Title: eIF6 Eukaryotic translation initiation factor 6 in Drosophila melanogaster

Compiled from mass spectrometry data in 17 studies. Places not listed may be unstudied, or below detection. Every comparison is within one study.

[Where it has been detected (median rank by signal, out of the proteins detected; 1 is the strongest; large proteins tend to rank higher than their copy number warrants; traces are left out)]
  preblastoderm embryo extract — rank 460 of 2500 (1 study)
  S2 cells — rank 440 of 1400 (1 study)
  S2 cells (Drosophila melanogaster with Cricket paralysis virus) — rank 440 of 1400 (1 study)
  embryo — rank 710 of 1600 (1 study)
  testis — rank 1300 of 5700 (1 study)
  S2R+ cells — rank 1500 of 4200 (1 study)
  whole body — rank 1600 of 4900 (2 studies, 460 to 2800)
  prepupa — rank 2000 of 6900 (1 study)
  midgut — rank 1400 of 2400 (1 study)
  larva — rank 2400 of 5100 (2 studies, 2100 to 2800)
  head — rank 3000 of 5800 (2 studies, 2700 to 3400)

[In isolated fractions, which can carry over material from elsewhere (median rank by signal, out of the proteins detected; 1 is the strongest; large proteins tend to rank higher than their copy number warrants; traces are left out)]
  L2-4 cells, cytoplasm — rank 190 of 3300 (1 study)
  L2-4 cells, chromatin — rank 300 of 3400 (1 study)
  L2-4 cells, membranes — rank 380 of 3900 (1 study)
  L2-4 cells, soluble nuclear extract — rank 420 of 3800 (1 study)
  L2-4 cells, final pellet — rank 400 of 3300 (1 study)
  Kc167 cells, nucleus — rank 430 of 3600 (1 study)
  embryo, nucleus — rank 460 of 3600 (1 study)

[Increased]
  Virilizer knockdown vs lacZ control knockdown, in Drosophila S2R+ cells: 1.6-fold (n=4)
  RpS3 heterozygous mutant vs wild type, in wing imaginal discs of third-instar larvae of Drosophila melanogaster: 2.2-fold (n=3)

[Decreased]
  additional heterozygous Xrp1 M2-73 mutation vs RpS3 heterozygous mutant alone, in wing imaginal discs of third-instar larvae of Drosophila melanogaster: 1.6-fold (n=3)

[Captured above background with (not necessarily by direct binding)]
  cytosolic V5-TurboID vs lacZ without TurboID, in NeutrAvidin pull-downs of biotinylated proteins from fat body of Drosophila melanogaster larvae 6 h after wing imaginal disc ablation: quantified only in cytosolic V5-TurboID (n=3)

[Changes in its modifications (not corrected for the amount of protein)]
  K235 SUMOylation (diGly remnant on lysine) (P56538): 6xHis-SUMO-TR pull-down vs wild-type control pull-down, in ovaries of adult Drosophila melanogaster, Ni-affinity purified and K-GG enriched: quantified only in His-SUMO (n=3)
  K93 SUMOylation (diGly remnant on lysine) (P56538): 6xHis-SUMO-TR pull-down vs wild-type control pull-down, in ovaries of adult Drosophila melanogaster, Ni-affinity purified and K-GG enriched: quantified only in His-SUMO (n=3)